**At5g24810 ABC1 family protein, Arabidopsis thaliana [AT5G24810]**

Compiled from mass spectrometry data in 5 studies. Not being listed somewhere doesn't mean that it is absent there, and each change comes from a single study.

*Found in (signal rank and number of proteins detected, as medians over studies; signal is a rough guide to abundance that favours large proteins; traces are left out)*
* whole plant	#3500 of 10000 (1 study)
* seed	#4500 of 7800 (1 study)

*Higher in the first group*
* pNHP1 line vs wild type — leaves of 28-day-old Arabidopsis thaliana plants — 3.8x (n=3)
* pNHP2 line vs wild type — leaves of 28-day-old Arabidopsis thaliana plants — 4.1x (n=3)
* var1-1 mutant vs wild type, under cold stress at 12 °C — whole Arabidopsis thaliana plants — 2.1x (n=3)
* nitrogen starvation vs control with nitrogen, in atg5 knockout — Arabidopsis thaliana plants — 10x (n=4)
* nitrogen starvation vs control with nitrogen, in atg7 knockout — Arabidopsis thaliana plants — 13x (n=4)
* nitrogen starvation vs control with nitrogen, in atg8 nine-gene mutant — Arabidopsis thaliana plants — 11x (n=4)